## rhlA – 3-(3-hydroxydecanoyloxy)decanoate synthase in Pseudomonas aeruginosa

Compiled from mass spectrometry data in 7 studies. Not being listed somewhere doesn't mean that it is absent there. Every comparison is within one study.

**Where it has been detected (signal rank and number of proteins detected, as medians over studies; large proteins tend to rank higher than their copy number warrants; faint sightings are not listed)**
* cultured cells; #1200 of 3800 (5 studies, 630 to 2500)

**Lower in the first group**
* 24 h biofilms of Pseudomonas aeruginosa clinical isolate (parent strain) | chlorhexidine-adapted strain vs parent strain | 5.3x (n=3)
* Pseudomonas aeruginosa UCBPP-PA14 cells in MOPS minimal medium | transition to carbon starvation (immediately after switch) vs 48 h nitrogen starvation | 14x (n=4)
* Pseudomonas aeruginosa UCBPP-PA14 cells in MOPS minimal medium | 24 h carbon starvation (after nitrogen starvation) vs 48 h nitrogen starvation | 6x (n=4)
* Pseudomonas aeruginosa UCBPP-PA14 cells in MOPS minimal medium | nutrient-replete growth vs 48 h nitrogen starvation | 370x (n=4)

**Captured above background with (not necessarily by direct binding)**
* probe-labelled, biotin-enriched proteins from Pseudomonas aeruginosa PAO1 cells | heme probe IW39 vs DMSO, cells grown in minimal medium | 2.4x (n=4)
* streptavidin enrichments of D3 probe-labelled proteins from Pseudomonas aeruginosa PAO1 cells | 50 µM D3 probe enrichment vs DMSO | 2.7x (n=4)
* streptavidin enrichments of D3 probe-labelled proteins from Pseudomonas aeruginosa PAO1 cells | 10 µM D3 probe enrichment vs DMSO | 3x (n=4)